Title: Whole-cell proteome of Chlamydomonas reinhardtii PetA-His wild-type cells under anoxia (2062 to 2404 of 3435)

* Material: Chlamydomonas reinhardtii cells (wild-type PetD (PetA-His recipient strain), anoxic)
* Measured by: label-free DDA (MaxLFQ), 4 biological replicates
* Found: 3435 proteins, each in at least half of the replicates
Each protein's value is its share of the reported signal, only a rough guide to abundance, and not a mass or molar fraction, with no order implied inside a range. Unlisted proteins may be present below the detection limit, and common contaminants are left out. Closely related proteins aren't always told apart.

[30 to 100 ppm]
symbol	description
ARSA2	ATPase ARSA2
CHLREDRAFT_24358	Tektin
CHLRE_01g012800v5	FAP230 Flagellar Associated Protein 230 aka Cre01.g012800_4532.1 aka Cre01.g012800.t2.1
CHLRE_01g022350v5	HEL3 DEAH box ATP-dependent RNA helicase aka Cre01.g022350_4532.1
CHLRE_01g049600v5	CGLD22 Conserved in the Green Lineage and Diatoms aka Cre01.g049600_4532.1
CHLRE_02g073700v5	UROD3 Uroporphyrinogen decarboxylase aka Cre02.g073700_4532.1 aka Cre02.g073700.t1.2
CHLRE_02g086600v5	__unknown protein__ aka Cre02.g086600_4532.1
CHLRE_02g095110v5	FAP255 Flagellar Associated Protein 255 aka Cre02.g095110_4532.1
CHLRE_02g095400v5	__unknown protein__
CHLRE_02g104650v5	__unknown protein__ aka Cre02.g104650_4532.1
CHLRE_02g107450v5	ATS2 ATP-sulfurylase aka Cre02.g107450_4532.1
CHLRE_02g112600v5	__unknown protein__ aka Cre02.g112600_4532.1
CHLRE_02g117050v5	Protein tyrosine kinase aka Cre02.g117050_4532.1
CHLRE_03g154600v5	__unknown protein__ aka Cre03.g154600_4532.1
CHLRE_03g164900v5	__unknown protein__
CHLRE_03g167250v5	__unknown protein__
CHLRE_03g169850v5	TSC1 Cysteinyl-tRNA synthetase
CHLRE_03g170350v5	SEC12 regulator of COP-II vesicle coat aka Cre03.g170350_4532.1 aka Cre03.g170350_4532.3 aka Cre03.g170350_4532.2
CHLRE_03g173000v5	__unknown protein__ aka Cre03.g173000_4532.1
CHLRE_03g182500v5	SRP72 Subunit of the Signal Recognition Particle aka Cre03.g182500_4532.1
CHLRE_03g182600v5	CPL1 Conserved in the Plant Lineage aka Cre03.g182600_4532.1 aka Cre03.g182600_4532.3 aka Cre03.g182600_4532.4
CHLRE_03g193700v5	__unknown protein__
CHLRE_04g216100v5	__unknown protein__ aka Cre04.g216100_4532.1
CHLRE_04g225350v5	__unknown protein__
CHLRE_04g231124v5	__unknown protein__ aka Cre04.g231124_4532.1
CHLRE_05g233300v5	__unknown protein__ aka Cre05.g233300_4532.1
CHLRE_05g234050v5	__unknown protein__
CHLRE_05g234652v5	__unknown protein__ aka ZNG2 aka Cre05.g234652_4532.1
CHLRE_06g254800v5	Pre-mRNA splicing factor
CHLRE_06g261500v5	CPLD58 Conserved in the Plant Lineage and Diatoms
CHLRE_06g279000v5	PBA1 20S proteasome beta subunit A1 aka Cre06.g279000_4532.1
CHLRE_06g281800v5	__unknown protein__ aka Cre06.g281800_4532.1
CHLRE_06g291650v5	FDX11 2Fe-2S ferredoxin
CHLRE_06g302600v5	__unknown protein__ aka Cre06.g302600_4532.1
CHLRE_07g337100v5	__unknown protein__ aka Cre07.g337100_4532.1
CHLRE_07g344050v5	__unknown protein__ aka Cre07.g344050_4532.1
CHLRE_07g344600v5	PGD1 D-3-phosphoglycerate dehydrogenase aka PGDH1 aka Cre07.g344600_4532.1
CHLRE_08g364450v5	NAT1 Peptide alpha-N-acetyltransferase aka Cre08.g364450_4532.1
CHLRE_08g371957v5	RAPTOR1 Regulatory-associated protein of TOR
CHLRE_08g375900v5	EIF2X Eukaryotic translation initiation factor 2 subunit 1, eIF2-alpha subunit aka Cre08.g375900_4532.1
CHLRE_09g386550v5	__unknown protein__ aka Cre09.g386550_4532.1
CHLRE_09g390986v5	__unknown protein__
CHLRE_09g397512v5	__unknown protein__ aka HSPBP1 aka Cre09.g397512_4532.1
CHLRE_09g402100v5	__unknown protein__ aka Cre09.g402100_4532.2
CHLRE_09g402256v5	__unknown protein__ aka Cre09.g402256_4532.1 aka Cre09.g402256.t2.1
CHLRE_09g403900v5	FAP294 Coiled-Coil Flagellar Associated Protein 294 aka Cre09.g403900_4532.1
CHLRE_09g405800v5	__unknown protein__ aka Cre09.g405800_4532.1
CHLRE_09g407250v5	FAP270 Flagellar Associated Protein 270 aka Cre09.g407250_4532.2 aka Cre09.g407250.t2.1
CHLRE_10g426335v5	__unknown protein__ aka Cre10.g426335_4532.1
CHLRE_10g434250v5	__unknown protein__ aka TIM23 aka Cre10.g434250_4532.1
CHLRE_10g437450v5	__unknown protein__
CHLRE_10g439600v5	__unknown protein__ aka Cre10.g439600_4532.1
CHLRE_10g445750v5	__unknown protein__ aka Cre10.g445750_4532.1
CHLRE_10g446500v5	CPL24 Conserved in the Plant Lineage aka Cre10.g446500_4532.1
CHLRE_10g456900v5	Purine 5'-nucleotidase
CHLRE_10g459750v5	NUOA1 NADH:ubiquinone oxidoreductase 8 kDa subunit aka Cre10.g459750_4532.1
CHLRE_10g461000v5	__unknown protein__
CHLRE_10g466250v5	PRP20 Putative Utp21 subunit of U3 snoRNP aka Cre10.g466250_4532.1
CHLRE_11g467556v5	__unknown protein__ aka Cre11.g467556_4532.1
CHLRE_11g467612v5	__unknown protein__ aka Cre11.g467612_4532.1
CHLRE_11g467616v5	IFT56 Intraflagellar Transport Protein 56 aka Cre11.g467616_4532.1
CHLRE_11g467739v5	IFT54 Intraflagellar Transport Protein 54
CHLRE_11g476650v5	PUL1 pullulanase-type starch debranching enzyme aka Cre11.g476650_4532.1
CHLRE_12g485550v5	__unknown protein__ aka Cre12.g485550_4532.1
CHLRE_12g486050v5	__unknown protein__ aka Cre12.g486050_4532.1
CHLRE_12g494100v5	Pre-mRNA splicing factor aka Cre12.g494100_4532.1
CHLRE_12g503350v5	__unknown protein__
CHLRE_12g512550v5	__unknown protein__ aka Cre12.g512550_4532.1
CHLRE_12g522300v5	__unknown protein__
CHLRE_12g528950v5	PUF1 Puf protein aka Cre12.g528950_4532.1
CHLRE_12g529500v5	Putative ribosomal RNA methyltransferase aka RRM11 aka Cre12.g529500_4532.1
CHLRE_12g531100v5	PBA2 20S proteasome beta subunit A2 aka Cre12.g531100_4532.1 aka Cre12.g531100.t2.1
CHLRE_12g537050v5	__unknown protein__
CHLRE_12g537550v5	__unknown protein__
CHLRE_12g537641v5	__unknown protein__ aka LPT1 aka Cre12.g537641_4532.1
CHLRE_12g538700v5	CPLD62 Conserved in the Plant Lineage and Diatoms aka Cre12.g538700_4532.1
CHLRE_12g546400v5	DLR2 Roadblock/LC7 Family Light Chain aka LC7B aka Cre12.g546400_4532.1
CHLRE_12g549852v5	__unknown protein__ aka Cre12.g549852_4532.1
CHLRE_12g555450v5	PMK inositol-tetrakisphosphate 5-kinase aka Cre12.g555450_4532.1
CHLRE_13g563850v5	PRORP1 Protein-only RNase P
CHLRE_13g566250v5	__unknown protein__ aka Cre13.g566250_4532.1
CHLRE_13g566300v5	Putative rRNA (guanine-N2-)-methyltransferase aka RRM12 aka Cre13.g566300_4532.1
CHLRE_13g570350v5	AKC4 conserved expressed ABC-1 like kinase aka Cre13.g570350_4532.1
CHLRE_13g570550v5	CDD1 Cytidine deaminase
CHLRE_13g582800v5	__unknown protein__ aka Cre13.g582800_4532.1
CHLRE_13g590300v5	CMPK1 Uridine kinase
CHLRE_14g608700v5	Putative 2-aminoadipate/L-kynurenine transaminase aka Cre14.g608700_4532.1
CHLRE_14g616600v5	FZL Plastid-localized aka FZL1 aka Cre14.g616600_4532.1
CHLRE_14g629550v5	__unknown protein__
CHLRE_14g632950v5	NOT1 Component of CCR4-NOT transcriptional regulator complex aka Cre14.g632950_4532.1
CHLRE_16g649600v5	PUF4 Puf protein aka Cre16.g649600_4532.1
CHLRE_16g656250v5	SMP12 U1 small nuclear ribonucleoprotein aka Cre16.g656250_4532.1
CHLRE_16g664050v5	__unknown protein__
CHLRE_16g674050v5	ADH12 Alcohol dehydrogenase aka Cre16.g674050_4532.1
CHLRE_16g678808v5	__unknown protein__ aka Cre16.g678808_4532.2
CHLRE_16g679669v5	CMS1 4-diphosphocytidyl-2C-methyl-D-erythritol synthase, chloroplast precursor aka Cre16.g679669_4532.1
CHLRE_16g690879v5	FAP173 Flagellar Associated Protein 173
CHLRE_17g702650v5	High mobility group protein aka Cre17.g702650_4532.1
CHLRE_17g715000v5	HSP33 Heat shock protein 33
CHLRE_17g725301v5	__unknown protein__ aka Cre17.g725301_4532.1
CHLRE_17g726000v5	PAP3 Class-II RNA nucleotidyl transferase 3, mitochondrial
CHLRE_17g728950v5	RFD2 diaminohydroxyphosphoribosylaminopyrimidine deaminase
CHLRE_19g750147v5	__unknown protein__ aka Cre19.g750147_4532.1
CHLRE_19g750597v5	Conserved Serine/Threonine Protein Kinase
CHLRE_50g761397v5	__unknown protein__
Cre06.g278345_4532.1	TOM9 Translocase of outer membrane
Cre08.g358538.t1.1	__unknown protein__ aka Cre08.g358538_4532.1
Cre08.g364650.t1.1	__unknown protein__
Cre09.g801026_4532.1	__unknown protein__ aka Cre09.g801026_4532.2 aka Cre09.g801026_4532.3
Cre10.g465250.t1.2	RSP11 Radial Spoke Protein 11 aka Cre10.g465250_4532.1
Cre13.g585301.t1.1	CPLD55 Conserved in the Plant Lineage and Diatoms aka MGD1 aka Cre13.g585301_4532.1
Cre13.g801527_4532.1	__unknown protein__
Cre16.g801958_4532.1	__unknown protein__
DRC10	Dynein regulatory complex protein 10
FLA10	Kinesin-like protein FLA10
PRMT1	Protein arginine N-methyltransferase 1

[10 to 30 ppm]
gene	protein name
CHLRE_01g000600v5	Predicted WD-4 repeat family protein / notchless protein, putative aka Cre01.g000600_4532.1
CHLRE_01g009300v5	__unknown protein__ aka Cre01.g009300_4532.1
CHLRE_01g011100v5	Terpenoid cylase
CHLRE_01g012450v5	__unknown protein__ aka Cre01.g012450_4532.1
CHLRE_01g013801v5	tocopherol cyclase aka TCY1 aka Cre01.g013801_4532.1
CHLRE_01g022500v5	MME5 NADP malic enzyme aka Cre01.g022500_4532.1
CHLRE_01g026900v5	SSA14 Kynurenine 3-monooxygenase aka Cre01.g026900.t2.1
CHLRE_01g028550v5	OTU1 OTU-like cysteine protease aka Cre01.g028550_4532.1
CHLRE_01g030950v5	__unknown protein__ aka Cre01.g030950_4532.1
CHLRE_01g033400v5	TIM9 Mitochondrial inner membrane translocase subunit aka Cre01.g033400_4532.1
CHLRE_01g034380v5	__unknown protein__
CHLRE_01g035850v5	SEC24B COP-II coat subunit aka Cre01.g035850_4532.1 aka Cre01.g035850_4532.3
CHLRE_01g036850v5	PDY1 Proline dehydrogenase
CHLRE_01g045600v5	SRR12 Speract/scavenger receptor, transmembrane glycoprotein aka Cre01.g045600_4532.1
CHLRE_01g045902v5	__unknown protein__
CHLRE_01g050150v5	NFO1 NADH:flavin oxidoreductase/NADH oxidase
CHLRE_01g055000v5	__unknown protein__ aka Cre01.g055000_4532.1
CHLRE_01g061442v5	__unknown protein__ aka Cre01.g061442_4532.1
CHLRE_02g075650v5	__unknown protein__ aka Cre02.g075650_4532.1
CHLRE_02g078550v5	FAP210 Flagellar Associated Protein 210 aka Cre02.g078550_4532.1
CHLRE_02g082350v5	CUTA1 Copper-binding protein CutA aka Cre02.g082350_4532.1
CHLRE_02g086887v5	__unknown protein__ aka NUP189 aka Cre02.g086887_4532.1
CHLRE_02g089450v5	HRP5 Hydroxyproline-rich glycoprotein aka Cre02.g089450_4532.1
CHLRE_02g095070v5	SRP19 Subunit of the Signal Recognition Particle aka Cre02.g095070_4532.1
CHLRE_02g095080v5	__unknown protein__ aka Cre02.g095080_4532.1
CHLRE_02g095126v5	DPE2 alpha-1,4-glucanotransferase aka Cre02.g095126_4532.1
CHLRE_02g095133v5	__unknown protein__ aka Cre02.g095133_4532.1
CHLRE_02g095200v5	__unknown protein__ aka Cre02.g095200_4532.1
CHLRE_02g096250v5	FMO9 Flavin-containing monooxygenase
CHLRE_02g107750v5	PCD1 Polyketide cyclase/dehydrase aka Cre02.g107750_4532.1
CHLRE_02g114700v5	RSP12 Radial spoke protein 12 aka Cre02.g114700_4532.1
CHLRE_02g118750v5	__unknown protein__
CHLRE_02g143900v5	__unknown protein__ aka Cre02.g143900_4532.1 aka Cre02.g143900_4532.2
CHLRE_02g145000v5	ribosome-binding factor A aka RBF1 aka Cre02.g145000_4532.1
CHLRE_02g147100v5	FAP265 Flagellar Associated Protein 265
CHLRE_03g144847v5	PYK4 Pyruvate kinase aka Cre03.g144847_4532.1
CHLRE_03g146507v5	Serine palmitoyltransferase aka SPT2 aka Cre03.g146507_4532.2
CHLRE_03g155850v5	__unknown protein__ aka Cre03.g155850_4532.1
CHLRE_03g178400v5	__unknown protein__ aka Cre03.g178400_4532.1
CHLRE_03g184400v5	Putative NAD+ diphosphatase aka Cre03.g184400_4532.1
CHLRE_03g186200v5	PCT1 Phosphatidate cytidylyltransferase aka Cre03.g186200_4532.2
CHLRE_03g190150v5	CGL1 Conserved in the Green Lineage aka Cre03.g190150_4532.2
CHLRE_03g192450v5	CYA3 Adenylate cyclase
CHLRE_03g193250v5	__unknown protein__ aka Cre03.g193250_4532.1
CHLRE_03g202400v5	MCP10 Mitochondrial substrate carrier protein
CHLRE_03g204150v5	IFT80 Intraflagellar transport protein 80 aka Cre03.g204150_4532.1 aka Cre03.g204150_4532.2
CHLRE_03g207000v5	__unknown protein__ aka Cre03.g207000_4532.1
CHLRE_03g211521v5	FAP165 Flagellar Associated Protein 165
CHLRE_04g212300v5	Phosphoprotein phosphatase 2C-related aka Cre04.g212300_4532.1
CHLRE_04g215150v5	SSS1B Soluble starch synthase IB
CHLRE_04g216902v5	DAW1 Outer Arm Dynein-IFT adaptor
CHLRE_04g224750v5	VAM1 Endosomal R-SNARE protein, Vamp7/Nyv1-family (R.III) aka VAMP1 aka Cre04.g224750_4532.1
CHLRE_04g226050v5	ARS10 Arylsulfatase
CHLRE_05g241639v5	__unknown protein__ aka Cre05.g241639_4532.1
CHLRE_05g244250v5	DHC6 Axonemal Dynein Heavy Chain 6
CHLRE_05g245550v5	PIK1 Phosphatidylinositol 4-kinase aka Cre05.g245550_4532.1
CHLRE_05g247400v5	RDP4 Putative rhodanese domain phosphatase aka Cre05.g247400_4532.1
CHLRE_05g248100v5	Uncharacterized protein
CHLRE_06g250500v5	__unknown protein__ aka Cre06.g250500_4532.1
CHLRE_06g251100v5	NMT1 N-myristoyl transferase
CHLRE_06g258850v5	EZY7 Early zygote expressed protein aka Cre06.g258850_4532.1
CHLRE_06g259401v5	S-adenosyl-L-methionine-dependent methyltransferase
CHLRE_06g260350v5	DNJ6 DnaJ-like protein
CHLRE_06g260950v5	__unknown protein__ aka Cre06.g260950_4532.2 aka Cre06.g260950_4532.3
CHLRE_06g267100v5	SRP68 Subunit of the Signal Recognition Particle
CHLRE_06g270750v5	__unknown protein__ aka Cre06.g270750_4532.1
CHLRE_06g271700v5	Metallopeptidase M20 family protein
CHLRE_06g276700v5	__unknown protein__
CHLRE_06g278087v5	__unknown protein__
CHLRE_06g278142v5	__unknown protein__ aka Cre06.g278142_4532.1
CHLRE_06g278165v5	__unknown protein__ aka Cre06.g278165_4532.1
CHLRE_06g278172v5	__unknown protein__ aka OPR59 aka Cre06.g278173_4532.2
CHLRE_06g278203v5	__unknown protein__ aka Cre06.g278203_4532.1
CHLRE_06g279100v5	DPY30 Subunit of chromatin modifying protein aka Cre06.g279100_4532.1
CHLRE_06g283300v5	__unknown protein__
CHLRE_06g286000v5	__unknown protein__ aka Cre06.g286000_4532.1
CHLRE_06g288350v5	__unknown protein__ aka Cre06.g288350_4532.1
CHLRE_06g297750v5	SF3A3 splicing factor 3a, subunit 3 aka Cre06.g297750_4532.1
CHLRE_06g307450v5	SF3A1 splicing factor 3a, subunit 1 aka Cre06.g307450_4532.1
CHLRE_06g308900v5	TOB55 subunit of 55 kDa of the the TOB complex aka SAM50 aka Cre06.g308900_4532.1
CHLRE_06g310950v5	FAD-dependent oxidoreductase aka Cre06.g310950_4532.1
CHLRE_06g311050v5	__unknown protein__ aka Cre06.g311050_4532.1
CHLRE_07g314650v5	RECA Chloroplast RecA recombination protein aka RECA1 aka Cre07.g314650_4532.1
CHLRE_07g315050v5	GGH1 Gamma-glutamyl hydrolase
CHLRE_07g318702v5	__unknown protein__ aka Cre07.g318702_4532.1
CHLRE_07g321200v5	__unknown protein__ aka Cre07.g321200_4532.1
CHLRE_07g326800v5	Serine/threonine protein phosphatase 5-like, catalytic subunit aka CCPP5 aka Cre07.g326800_4532.1
CHLRE_07g327900v5	__unknown protein__ aka Cre07.g327900_4532.1 aka Cre07.g327900_4532.2
CHLRE_07g332800v5	__unknown protein__ aka Cre07.g332800_4532.1
CHLRE_07g334350v5	__unknown protein__ aka Cre07.g334350_4532.1
CHLRE_07g334600v5	CGL20 Conserved in the Green Lineage
CHLRE_07g336200v5	__unknown protein__ aka Cre07.g336200_4532.1
CHLRE_07g337300v5	STD1 Dual-Specificity Tyrosine-Regulated Protein Kinase involved in starch degradation
CHLRE_07g346350v5	__unknown protein__
CHLRE_07g351750v5	__unknown protein__ aka Cre07.g351750_4532.1
CHLRE_08g358522v5	CEP5 Cysteine endopeptidase aka Cre08.g358522_4532.1
CHLRE_08g367200v5	VPS52 Subunit of GARP complex aka Cre08.g367200_4532.1
CHLRE_08g373450v5	SBE4 Starch Branching Enzyme
CHLRE_08g374800v5	__unknown protein__ aka Cre08.g374800_4532.1
CHLRE_08g380000v5	UMM7 UbiE/COQ5 methyltransferase family protein aka Cre08.g380000_4532.1 aka Cre08.g380000_4532.2
CHLRE_08g382850v5	LYR2 Complex 1 protein (LYR family) aka ISD11 aka Cre08.g382850_4532.1
CHLRE_08g385500v5	AMYA1 Alpha-amylase aka Cre08.g385500.t2.1
CHLRE_09g386350v5	__unknown protein__ aka Cre09.g386350_4532.1
CHLRE_09g386740v5	__unknown protein__ aka Cre09.g800970_4532.1
CHLRE_09g387245v5	__unknown protein__ aka STT3A aka Cre09.g387245_4532.1
CHLRE_09g389912v5	__unknown protein__ aka Cre09.g389912_4532.1
CHLRE_09g390319v5	__unknown protein__ aka Cre09.g390319_4532.1
CHLRE_09g390350v5	__unknown protein__ aka Cre09.g390350_4532.1
CHLRE_09g393543v5	HCP2 Hybrid-cluster protein aka Cre09.g393543_4532.1
CHLRE_09g393728v5	__unknown protein__ aka Cre09.g393728_4532.1
CHLRE_09g394547v5	__unknown protein__ aka Cre09.g394547_4532.1
CHLRE_09g394621v5	__unknown protein__ aka Cre09.g394621_4532.1
CHLRE_09g413750v5	Putative aminotransferase aka Cre09.g413750_4532.1
CHLRE_10g419050v5	ATP1B Mitochondrial F1F0 ATP synthase, alpha subunit aka Cre10.g419050_4532.1
CHLRE_10g419950v5	__unknown protein__ aka Cre10.g419950_4532.1
CHLRE_10g420550v5	TSP4 C-terminal peptidase 4 aka CTPA1 aka Cre10.g420550_4532.1
CHLRE_10g420900v5	HEL44 DEAD/DEAH box helicase aka Cre10.g420900_4532.2
CHLRE_10g423550v5	threonine aldolase aka Cre10.g423550_4532.3 aka Cre10.g423550_4532.2
CHLRE_10g428050v5	__unknown protein__ aka Cre10.g428050_4532.1
CHLRE_10g429150v5	PRT1 Anthranilate phosphoribosyltransferase
CHLRE_10g433400v5	__unknown protein__ aka Cre10.g433400_4532.1
CHLRE_10g434400v5	PF6 Flagellar central pair-associated protein aka Cre10.g434400_4532.1
CHLRE_10g435550v5	DOH1 Deoxyhypusine hydroxylase/monooxygenase aka Cre10.g435550_4532.1
CHLRE_10g435850v5	CPLD24 conserved expressed protein, perhaps chloroplast targetted
CHLRE_10g441450v5	__unknown protein__ aka Cre10.g441450_4532.1
CHLRE_10g442400v5	__unknown protein__ aka Cre10.g442400_4532.1
CHLRE_10g443550v5	__unknown protein__ aka Cre10.g443550_4532.1
CHLRE_10g443850v5	__unknown protein__ aka Cre10.g443850_4532.1
CHLRE_10g446900v5	__unknown protein__ aka Cre10.g446900_4532.1
CHLRE_10g450879v5	__unknown protein__
CHLRE_10g451400v5	CNX1E Molybdenum cofactor biosynthesis protein aka Cre10.g451400_4532.1
CHLRE_10g452500v5	__unknown protein__ aka Cre10.g452500_4532.1
CHLRE_10g454100v5	__unknown protein__ aka Cre10.g454100_4532.1
CHLRE_10g464600v5	CAM14 Calmodulin-like protein aka EZY15 aka Cre10.g464600_4532.1 aka Cre10.g464600_4532.2
CHLRE_11g467538v5	GOX8 Glyoxal oxidase 8 aka Cre11.g467538_4532.1 aka Cre11.g467538_4532.2
CHLRE_11g467582v5	FAP306 Flagellar Associated Protein 306 aka RIB21 aka Cre11.g467582_4532.1
CHLRE_11g467647v5	__unknown protein__ aka Cre11.g467647_4532.1
CHLRE_11g467717v5	__unknown protein__ aka Cre12.g507558_4532.1 aka Cre12.g507558.t1.1
CHLRE_11g468500v5	MPA8 Metallophosphoesterase/metallo-dependent phosphatase
CHLRE_11g475000v5	IFT121 Intraflagellar Transport Protein 121 aka Cre11.g475000_4532.1
CHLRE_11g478240v5	__unknown protein__ aka Cre11.g478240_4532.1
CHLRE_12g486550v5	__unknown protein__ aka Cre12.g486550_4532.1 aka Cre12.g486550_4532.2
CHLRE_12g487100v5	TSM2 Methionyl-tRNA synthetase
CHLRE_12g499150v5	__unknown protein__ aka Cre12.g499150_4532.2
CHLRE_12g500550v5	__unknown protein__ aka Cre12.g500550_4532.1
CHLRE_12g503500v5	Similar to Golgi apparatus protein 1 aka Cre12.g503500_4532.1
CHLRE_12g508250v5	__unknown protein__ aka Cre12.g508250_4532.1
CHLRE_12g515850v5	PCN1 Proliferating cell nuclear antigen homolog aka Cre12.g515850_4532.1 aka Cre12.g515850_4532.2
CHLRE_12g521350v5	SLY1 SM/Sec1-family protein, SLY1 homolog aka Cre12.g521350_4532.1
CHLRE_12g523200v5	NURF55 Nucleosome remodeling factor
CHLRE_12g529600v5	RPA1 DNA-directed RNA polymerase I subunit 1 aka Cre12.g529600_4532.1
CHLRE_12g531800v5	FAP7 Flagellar Associated Protein 7
CHLRE_12g544000v5	RSP5 Radial Spoke Protein 5 aka Cre12.g544000_4532.1
CHLRE_12g544700v5	PUF3 Puf protein aka Cre12.g544700_4532.1
CHLRE_12g545300v5	__unknown protein__ aka Cre12.g545300_4532.1
CHLRE_12g547300v5	__unknown protein__ aka Cre12.g547300_4532.1
CHLRE_12g552850v5	CGL77 Conserved in the Green Lineage aka Cre12.g552850_4532.1
CHLRE_13g562750v5	CGLD38 Conserved in the Green Lineage and Diatoms aka Cre13.g562750_4532.1
CHLRE_13g565650v5	__unknown protein__ aka Cre13.g565650_4532.1
CHLRE_13g566050v5	SMP2 Small nuclear ribonucleoprotein SmG aka Cre13.g566050_4532.1
CHLRE_13g569200v5	SRP54 54kDa Subunit of the Signal Recognition Particle aka Cre13.g569200_4532.2
CHLRE_13g572750v5	AMX3 Copper amine oxidase, amiloride-sensitive
CHLRE_13g579598v5	SSS3B Soluble starch synthase III
CHLRE_13g579850v5	__unknown protein__ aka Cre13.g579850_4532.1
CHLRE_13g582250v5	__unknown protein__ aka Cre13.g582250_4532.1
CHLRE_13g586200v5	__unknown protein__
CHLRE_14g613550v5	HSP70H Heat shock protein 70H
CHLRE_14g618400v5	__unknown protein__ aka ABCA3 aka Cre14.g618400_4532.1
CHLRE_14g623650v5	ADH7 Alcohol dehydrogenase aka Cre14.g623650_4532.1
CHLRE_14g625500v5	FAP254 Ankyrin Repeat Flagellar Associated Protein 254 aka Cre14.g625500_4532.2
CHLRE_14g625550v5	FAP410 Flagellar Associated Protein 410 aka Cre14.g625550_4532.1 aka Cre14.g625550.t2.1
CHLRE_14g628350v5	HSLV1 ATP-dependent subunit of mitochondrial HslUV protease aka Cre14.g628350_4532.1
CHLRE_14g629300v5	__unknown protein__ aka Cre14.g629300_4532.1
CHLRE_14g629500v5	__unknown protein__ aka Cre14.g629500_4532.1
CHLRE_14g630301v5	__unknown protein__
CHLRE_14g633650v5	PRP6 Splicing factor, component of the U4/U6-U5 snRNP complex
CHLRE_15g636750v5	Glutathione S-transferase
CHLRE_15g641600v5	__unknown protein__
CHLRE_16g659150v5	__unknown protein__ aka Cre16.g659150_4532.1
CHLRE_16g659900v5	__unknown protein__ aka Cre16.g659900_4532.1
CHLRE_16g661900v5	HEL61 DEAD/DEAH box helicase aka Cre16.g661900_4532.1
CHLRE_16g662200v5	Putative adenylate cyclase
CHLRE_16g663450v5	Uncharacterized protein
CHLRE_16g665200v5	__unknown protein__ aka Cre16.g665200_4532.1
CHLRE_16g665600v5	CSK7 Casein kinase II-related Ser/Thr kinase aka Cre16.g665600_4532.1
CHLRE_16g668150v5	__unknown protein__ aka Cre16.g668150_4532.1
CHLRE_16g670800v5	TFC1 Tubulin binding cofactor A aka Cre16.g670800_4532.1
CHLRE_16g671000v5	NDA5 Type-II NADH dehydrogenase
CHLRE_16g672150v5	__unknown protein__
CHLRE_16g673700v5	__unknown protein__ aka Cre16.g673700_4532.1
CHLRE_16g674300v5	FAP269 Ankyrin Repeat Flagellar Associated Protein 269 aka Cre16.g674300_4532.1
CHLRE_16g675602v5	__unknown protein__
CHLRE_16g677700v5	__unknown protein__ aka NUP62 aka Cre16.g677700_4532.1
CHLRE_16g678213v5	__unknown protein__
CHLRE_16g679800v5	__unknown protein__
CHLRE_16g682750v5	__unknown protein__ aka Cre16.g682750_4532.1
CHLRE_16g684350v5	Possible 3-hydroxyacid dehydrogenase
CHLRE_16g685900v5	PRMT3 Protein arginine N-methyltransferase aka Cre16.g685900_4532.1
CHLRE_16g692800v5	Aldo/keto reductase aka Cre16.g692800_4532.1
CHLRE_16g694202v5	__unknown protein__ aka Cre16.g694202_4532.1
CHLRE_17g697350v5	__unknown protein__ aka Cre17.g697350_4532.1
CHLRE_17g698650v5	GTP1 Gamma-glutamyl transpeptidase
CHLRE_17g701050v5	__unknown protein__ aka Cre17.g701050_4532.1
CHLRE_17g705500v5	PHC23 Pherophorin-chlamydomonas homolog 23
CHLRE_17g718950v5	RCA2 Similar to RuBisCO activase
CHLRE_17g721700v5	CPLD44 conserved expressed thylakoid lumenal protein-like aka Cre17.g721700_4532.1
CHLRE_17g722350v5	RABL2 RAB-Like GTP Binding Protein 2 aka Cre17.g722350_4532.1
CHLRE_17g725550v5	GLD1 Glucose-6-phosphate-1-dehydrogenase
CHLRE_17g734644v5	SQE1 Squalene epoxidase aka Cre17.g734644_4532.1 aka Cre17.g734644_4532.2
CHLRE_17g735350v5	FAP164 Ankyrin Repeat Flagellar Associated Protein 164
CHLRE_17g736650v5	__unknown protein__
CHLRE_17g739550v5	CPLD12 Conserved in the Plant Lineage and Diatoms
CHLRE_17g742100v5	__unknown protein__
CHLRE_17g747297v5	FAP37 Flagellar Associated Protein 37 aka Cre17.g747297_4532.1
CHLRE_19g751247v5	__unknown protein__
CHLRE_36g759647v5	__unknown protein__ aka Cre36.g759647_4532.1
Cre03.g200431.t1.1	__unknown protein__ aka Cre03.g200431_4532.1
Cre04.g800432_4532.1	FTSHI2 Chloroplast-import FtsH-like ATPase
Cre06.g252700.t1.2	Splicing factor 3a, subunit 2
Cre06.g272650_4532.2	LHCA8 Light-harvesting protein of photosystem I
Cre06.g800716_4532.1	__unknown protein__
Cre07.g352550.t1.2	RDP3 Putative rhodanese domain phosphatase aka Cre07.g352550_4532.1
Cre08.g382350.t1.2	EZY14 UMAMIT (Usually Multiple Acids Move In and Out Transporters) type transporter aka Cre08.g382350_4532.2
Cre09.g388800.t1.2	GDH1 Glutamate dehydrogenase aka Cre09.g388800_4532.1
Cre09.g394701.t1.1	__unknown protein__
Cre16.g676150.t1.2	MSD3 Mn superoxide dismutase aka Cre16.g676150_4532.1
Cre17.g702150.t1.2	CCS5 Thioredoxin-like protein similar to Arabidopsis HCF164 aka Cre17.g702150_4532.1